**EXOC8 (Exocyst complex component 8), Gallus gallus [Q5ZJ43]**

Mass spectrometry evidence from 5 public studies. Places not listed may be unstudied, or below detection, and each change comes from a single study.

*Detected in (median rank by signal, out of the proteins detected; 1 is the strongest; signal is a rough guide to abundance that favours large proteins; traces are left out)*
• brain | no. 2200 of 6300 (1 study)
• liver | no. 2000 of 5300 (1 study)
• chondrogenic micromass culture | no. 2700 of 5900 (1 study)
• midbrain | no. 3200 of 5800 (1 study)
• DT40 cells | no. 3400 of 6100 (1 study)

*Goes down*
• day 6 vs day 1 of chondrogenic culture — chondrogenic micromass cultures from chicken embryonic limb bud chondroprogenitor cells — 1.5-fold (n=3)